== Caenorhabditis elegans sec-12 WD_REPEATS_REGION domain-containing protein ==

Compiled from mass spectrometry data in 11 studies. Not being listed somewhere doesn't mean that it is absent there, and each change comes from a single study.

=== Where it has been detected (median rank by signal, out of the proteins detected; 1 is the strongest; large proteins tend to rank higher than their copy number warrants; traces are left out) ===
- whole animal  rank 2400 of 5200 (2 studies, 1700 to 3000)
- whole organism  rank 2800 of 5300 (1 study)
- whole body  rank 2900 of 5100 (2 studies, 2200 to 3600)
- young adult  rank 3200 of 5200 (2 studies, 2900 to 3600)

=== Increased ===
- day 6 vs day 0, wild type [insoluble protein aggregates from Caenorhabditis elegans]: 1.7-fold (n=3)

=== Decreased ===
- UV-B (60 mJ/cm2, 6 h) vs mock treatment [whole L1 larvae of Caenorhabditis elegans (wild type N2)]: 2.2-fold (n=5)
- UV-B (60 mJ/cm2, 6 h) vs mock treatment [whole L1 larvae of Caenorhabditis elegans lin-52(n771) mutants]: 2-fold (n=5)

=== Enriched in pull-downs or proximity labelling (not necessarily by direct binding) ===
- SUTU-7::TurboID pull-down vs SEC-61.B TurboID control [streptavidin pull-downs of biotinylated proteins from whole L4/young adult Caenorhabditis elegans MP3 strain]: 2.4-fold (n=3)

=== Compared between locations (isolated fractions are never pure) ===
- gonad vs intestine, tissue pooled from five worms [Caenorhabditis elegans]: 7.2-fold lower (n=4)